PAP10 Purple acid phosphatase 10 in Arabidopsis thaliana [Q9SIV9]

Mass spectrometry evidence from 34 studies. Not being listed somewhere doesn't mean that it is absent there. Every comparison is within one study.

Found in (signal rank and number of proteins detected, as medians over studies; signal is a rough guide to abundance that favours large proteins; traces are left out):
- cell suspension culture: rank 430 of 4800 (1 study)
- cultured cells: rank 610 of 3500 (1 study)
- seed: rank 1300 of 4600 (2 studies, 830 to 1800)
- seedling (Arabidopsis thaliana with Actinacidiphila cocklensis): rank 1100 of 2400 (1 study)
- seedling (Arabidopsis thaliana with Actinacidiphila bryophytorum): rank 1200 of 2400 (1 study)
- mature pollen: rank 1600 of 3700 (1 study)
- whole plant: rank 2100 of 4900 (3 studies, 1400 to 3700)
- leaf: rank 1900 of 3700 (3 studies, 560 to 2100)
- seedling: rank 2000 of 4000 (9 studies, middle half 1600 to 2900)
- shoot: rank 2400 of 5200 (4 studies, 2200 to 2600)
- root: rank 2400 of 4800 (5 studies, 1400 to 4100)
- rosette: rank 2600 of 4600 (2 studies, 2200 to 3100)

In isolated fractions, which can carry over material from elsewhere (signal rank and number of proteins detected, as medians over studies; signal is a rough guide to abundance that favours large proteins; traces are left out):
- leaf, cell wall: rank 100 of 2300 (1 study)
- shoot, thylakoids: rank 410 of 2600 (1 study)
- leaf nuclei, nuclear extract: rank 440 of 1600 (1 study)
- inflorescence, nuclei-enriched extract: rank 670 of 3200 (1 study)
- seed, polysomes: rank 1700 of 6400 (1 study)

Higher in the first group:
- leaves of Arabidopsis thaliana; amiNAA10 knockdown vs wild type: 2x (n=3)
- 3-day-old Arabidopsis thaliana seedlings; bpg2 mutant with heterozygous uS10c deletion vs wild type: 2.2x (n=3)
- 6-day-old Arabidopsis thaliana Col-0 seedlings; lincomycin vs untreated, in Col-0: 2.4x (n=3)
- 6-day-old Arabidopsis thaliana gun1-102 mutant seedlings; lincomycin vs untreated, in gun1-102 mutant: 3.4x (n=3)
- Arabidopsis thaliana cell suspension cultures; light-grown vs dark-grown: 2x (n=4)

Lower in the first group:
- Arabidopsis thaliana suspension cell cultures; phosphate vs phosphate-starved: 1.6x (n=4)
- apoplastic cell wall-associated proteins extracted with CaCl2 from rosettes of Arabidopsis thaliana accession Col-0; cold acclimation vs non-acclimated: 2.3x (n=4)
- seeds of Arabidopsis thaliana accession Cvi-0; imbibed (48 h) vs after-ripened seeds, monosomal fraction: 1.9x (n=3)
- shoots of Arabidopsis thaliana seedlings; 48 h phosphate resupply vs continued phosphate starvation: 1.8x (n=4)
- Arabidopsis thaliana Col-0 plants; nitrogen starvation vs control with nitrogen: 1.9x (n=4)
- Arabidopsis thaliana plants; nitrogen starvation vs control with nitrogen, in atg8 nine-gene mutant: 2.4x (n=4)